## DYNC2H1 – Cytoplasmic dynein 2 heavy chain 1 in Homo sapiens [Q8NCM8] (entries 1 to 176 of 353)

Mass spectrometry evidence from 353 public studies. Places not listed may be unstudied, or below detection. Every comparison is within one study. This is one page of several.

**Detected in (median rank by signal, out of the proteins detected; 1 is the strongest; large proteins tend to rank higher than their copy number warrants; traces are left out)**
- testis: #83 of 5700 (1 study)
- thyroid: #150 of 1900 (1 study)
- nasal epithelium ALI culture: #260 of 4300 (1 study)
- nasal epithelium ALI culture (Homo sapiens with Severe acute respiratory syndrome coronavirus 2): #310 of 4300 (1 study)
- lymph node: #270 of 2000 (1 study)
- subcutaneous adipose tissue: #380 of 3900 (3 studies, 360 to 410)
- OV81.2 cells: #550 of 7200 (1 study)
- OV231 cells: #820 of 7200 (1 study)
- air-liquid interface bronchial epithelial cultures (Homo sapiens with Rhinovirus C): #430 of 1900 (1 study)
- small airway: #550 of 2600 (1 study)
- visceral adipose tissue: #520 of 2300 (1 study)
- umbilical cord blood: #530 of 2200 (1 study)
- iPSC-derived neural cells: #1100 of 8300 (1 study)
- PSN1 cells: #1100 of 8900 (1 study)
- honeycomb cyst airway: #700 of 3500 (1 study)
- mature scar: #480 of 1400 (1 study)
- RCC4 cells: #1000 of 6300 (1 study)
- fibroblastic foci: #470 of 1300 (1 study)
- bronchoalveolar lavage fluid: #900 of 4600 (1 study)
- cervical squamous cell carcinoma cells: #1100 of 6300 (1 study)
- D283 Med cells: #1300 of 9600 (1 study)
- T-REx-293 cells: #1100 of 7100 (2 studies, 650 to 1600)
- urothelial cells: #1200 of 7500 (1 study)
- hTERT RPE-1 cells: #1200 of 7100 (3 studies, 820 to 4100)
- urothelial cells (Homo sapiens with BK polyomavirus): #1200 of 7500 (1 study)
- OVCAR-8 cells: #1200 of 6600 (1 study)
- lung alveoli: #640 of 1700 (1 study)
- A673 cells: #1200 of 5900 (2 studies, 650 to 1800)
- kidney tubular epithelial cells: #1600 of 9200 (1 study)
- NP/inner annulus fibrosus: #560 of 990 (1 study)
- synovial membrane: #1600 of 7000 (1 study)
- OVCAR-3 cells: #1800 of 8700 (2 studies, 920 to 2600)
- embryoid bodies: #1600 of 7200 (1 study)
- renal proximal tubular epithelial cells: #1700 of 7500 (1 study)
- sperm: #1300 of 4500 (6 studies, 270 to 2900)
- renal proximal tubular epithelial cells (Homo sapiens with BK polyomavirus): #1700 of 7500 (1 study)
- retinal pigment epithelium: #1700 of 7100 (1 study)
- embryonic stem cells: #1900 of 9000 (3 studies, 690 to 4800)
- outer annulus fibrosus: #780 of 1500 (1 study)
- GSC456 glioblastoma stem cells: #1700 of 7000 (1 study)
- HFFF-TERT fibroblasts (Homo sapiens with human cytomegalovirus): #1500 of 5800 (1 study)
- osteoblasts: #1700 of 7100 (1 study)
- NBL-S cells: #1400 of 3900 (1 study)
- MEL202 R625G-DEG cells: #2000 of 7900 (1 study)
- low-grade serous ovarian carcinoma cell lines: #1700 of 5500 (1 study)
- MRC-5 cells: #1800 of 5900 (1 study)
- COR-L24 cells: #2100 of 8500 (1 study)
- MRC-5 cells (Homo sapiens with Simian adenovirus Y25 with Severe acute respiratory syndrome coronavirus 2): #1800 of 5900 (1 study)
- RPE1 cells: #1700 of 5100 (2 studies, 680 to 2700)
- PL-21 cells: #1800 of 5700 (1 study)
- SKM-1 cells: #1900 of 6000 (1 study)
- articular chondrocytes: #2100 of 7200 (1 study)
- bone marrow stromal stem cells: #1500 of 3700 (1 study)
- SK-N-SH cells (Homo sapiens with West Nile virus): #1400 of 3200 (1 study)
- ARPE-19 cells: #2300 of 8300 (1 study)
- heart left ventricle: #1600 of 4000 (2 studies, 340 to 2900)
- U937 cells: #1800 of 4900 (3 studies, 990 to 2900)
- SK-N-SH cells (Homo sapiens with Japanese encephalitis virus): #1500 of 3200 (1 study)
- MO3.13 cells: #1100 of 1600 (1 study)
- iPSC-derived neural stem cells: #1000 of 1500 (1 study)
- mesenchymal stem cells: #2200 of 6900 (2 studies, 870 to 3600)
- A549-ACE2 cells (Homo sapiens with Severe acute respiratory syndrome-related coronavirus): #1900 of 4800 (1 study)
- SK-N-SH cells: #1600 of 3300 (1 study)
- foreskin fibroblasts: #2300 of 7200 (1 study)
- bone marrow mesenchymal stem cells: #2300 of 7100 (1 study)
- HaCaT cells (Homo sapiens with Human alphaherpesvirus 1): #2100 of 5800 (1 study)
- neuroepithelial stem cells: #1600 of 3200 (1 study)
- Ewing sarcoma cells: #2400 of 7300 (1 study)
- 22Rv1 cells: #2300 of 6300 (4 studies, 1100 to 4500)
- T47D cells: #2300 of 6200 (2 studies, 960 to 3600)
- SK-BR-3 cells: #2100 of 5600 (1 study)
- osteosarcoma cells: #2400 of 7100 (1 study)
- skeletal muscle fibers: #1600 of 3200 (1 study)
- thyroid gland: #1800 of 4000 (1 study)
- induced neurons: #2500 of 7600 (3 studies, 2000 to 3000)
- SCaBER cells: #2100 of 5400 (1 study)
- iPSC-derived myoblasts: #2200 of 5700 (1 study)
- induced regulatory T cells: #1700 of 3500 (1 study)
- HEK293T cells: #2300 of 5900 (28 studies, middle half 1500 to 2600)
- U251 cells: #2200 of 5400 (1 study)
- medulloblastoma: #2700 of 7700 (2 studies, 1300 to 4100)
- SK-OV-3 cells: #2100 of 4800 (1 study)
- HaCaT cells: #2300 of 5800 (5 studies, 920 to 3500)
- hematopoietic stem cells: #1800 of 3500 (1 study)
- MDA-MB-231-LM2 cells: #2300 of 5600 (1 study)
- mesangial cells: #2600 of 6800 (1 study)
- skin-derived mast cells: #2000 of 4100 (1 study)
- Flp-In T-REx 293 cells: #2800 of 8300 (1 study)
- HEK293 Flp-In cells: #2900 of 8400 (1 study)
- TIG-3 cells: #2600 of 6700 (1 study)
- hESC-derived organoids: #2700 of 7200 (1 study)
- soleus muscle: #2400 of 5800 (1 study)
- differentiated neural progenitor cells: #2400 of 5900 (1 study)
- activated CD4+ T cells: #1900 of 3400 (1 study)
- A549-ACE2 cells (Homo sapiens with Severe acute respiratory syndrome coronavirus 2): #2300 of 5000 (2 studies, 1500 to 3100)
- HEK293 cells: #2800 of 7100 (26 studies, middle half 1800 to 3600)
- PEO1 cells: #2600 of 6300 (1 study)
- RS4;11 cells: #2600 of 5800 (1 study)
- HEK293T cells (Homo sapiens with Severe acute respiratory syndrome coronavirus 2): #2500 of 5200 (1 study)
- pancreatic neuroendocrine neoplasm: #2900 of 7000 (1 study)
- PC-3 cells: #2900 of 7200 (6 studies, 2300 to 4600)
- EOL-1 cells: #2600 of 5900 (1 study)
- Ewing sarcoma xenograft tumors (Homo sapiens with Mus musculus): #2600 of 5600 (1 study)
- SCC61 cells: #2000 of 3300 (1 study)
- sputum: #1800 of 2600 (1 study)
- DKFZ-BT66 cells: #2600 of 5700 (1 study)
- SQ20B cells: #2000 of 3200 (1 study)
- SIG-M5 cells: #2700 of 5800 (1 study)
- UT-7 cells: #2700 of 5900 (1 study)
- giant cell tumor of bone cells: #3000 of 7000 (1 study)
- cancer cell lines: #3000 of 7300 (1 study)
- MM6 cells: #2800 of 5900 (1 study)
- BLM cells: #3100 of 7700 (1 study)
- ovarian clear cell carcinoma cells: #2800 of 6100 (1 study)
- MDA-MB-468 cells: #3200 of 8200 (2 studies, 3200 to 3300)
- synovial fibroblasts: #2800 of 6000 (1 study)
- 293T cells: #2600 of 5400 (2 studies, 1700 to 3600)
- NLF cells: #2200 of 3600 (1 study)
- iPSC-derived astrocytes (Homo sapiens with JC polyomavirus): #3200 of 7600 (1 study)
- BT40 cells: #2500 of 4600 (1 study)
- SET-2 cells: #2800 of 5900 (1 study)
- lentoid bodies: #3400 of 8700 (1 study)
- bone marrow mesenchymal stromal cells: #2800 of 5800 (1 study)
- DKFZ-BT40 cells: #2700 of 5600 (1 study)
- SUM159PT cells: #2800 of 6000 (4 studies, 1500 to 4400)
- Jurkat cells: #3100 of 7100 (4 studies, 2400 to 5200)
- GAMG cells: #3100 of 7000 (2 studies, 2400 to 3700)
- prostate cancer organoids: #3100 of 7100 (1 study)
- MCF10A cells: #3200 of 7500 (2 studies, 2500 to 3900)
- PLB-985 cells: #2900 of 5900 (1 study)
- OCI-AML3 cells: #2900 of 6000 (1 study)
- NCI-H1975 cells: #3400 of 7900 (1 study)
- lung tumor: #2700 of 5200 (2 studies, 2000 to 3500)
- PNT1A cells: #2800 of 5300 (1 study)
- dental pulp stem cells: #2500 of 4400 (1 study)
- cultured adipocytes: #3000 of 6000 (1 study)
- KG-1 cells: #3000 of 6000 (1 study)
- 451Lu cells: #2400 of 4000 (1 study)
- iPSC-derived neuronal cells: #3400 of 7600 (1 study)
- SH-SY5Y cells: #3400 of 7500 (11 studies, middle half 2100 to 4000)
- ME-1 cells: #3000 of 5800 (1 study)
- A549 cells (Homo sapiens with Influenza A virus): #3600 of 8600 (3 studies, 3400 to 5400)
- SK-N-BE(2) cells: #3000 of 6000 (1 study)
- 1321N1 cells: #4100 of 11000 (1 study)
- kidney tubulointerstitium: #3300 of 6800 (1 study)
- prefrontal cortex: #3600 of 8500 (1 study)
- Panc-1 cells: #3000 of 5600 (2 studies, 2500 to 3400)
- HAP1 cells: #3400 of 7100 (9 studies, middle half 1900 to 4700)
- U-87 MG cells: #3400 of 7400 (1 study)
- neural progenitor cells: #3500 of 7500 (2 studies, 2400 to 4500)
- HT-29 cells: #3600 of 8300 (2 studies, 3300 to 4000)
- Flp-In 293 cells: #3500 of 7700 (1 study)
- QBI-293 cells: #3400 of 7000 (1 study)
- CHME3 cells: #2500 of 3800 (1 study)
- A549-ACE2 cells: #2900 of 5100 (1 study)
- OCI-AML5 cells: #3100 of 5900 (1 study)
- cultured cancer cells: #3700 of 8300 (1 study)
- iPSC-derived retinal pigment epithelium: #3600 of 7600 (1 study)
- prostate cancer cells: #3800 of 8400 (2 studies, 3200 to 4300)
- NCI-H2030 cells: #3700 of 7900 (1 study)
- 293T cells (Homo sapiens with Severe acute respiratory syndrome coronavirus 2): #3700 of 7600 (1 study)
- iPSC-derived neurons: #3500 of 6900 (3 studies, 250 to 5100)
- MCF7 cells: #3500 of 6700 (8 studies, middle half 3000 to 4800)
- monocyte-derived macrophages: #3400 of 6200 (2 studies)
- pluripotent stem cell-derived neurons: #2700 of 4100 (1 study)
- glioma stem cells: #4000 of 8500 (2 studies, 3400 to 4600)
- HMC3 cells: #3900 of 8200 (1 study)
- BT-549 cells: #3700 of 7200 (2 studies, 2900 to 4500)
- A549 cells: #3800 of 7400 (11 studies, middle half 3300 to 4300)
- iPSC-derived midbrain progenitor cells: #3600 of 6700 (1 study)
- A1847 cells: #2900 of 4400 (1 study)
- MV4-11 cells: #3900 of 7700 (2 studies, 2800 to 4900)
- Merkel cell carcinoma xenograft tumor (Homo sapiens with Mus musculus): #4600 of 11000 (1 study)
- K029A cells: #3600 of 6600 (1 study)
- Mast97 cells: #4200 of 8700 (1 study)
- kidney: #3600 of 6400 (1 study)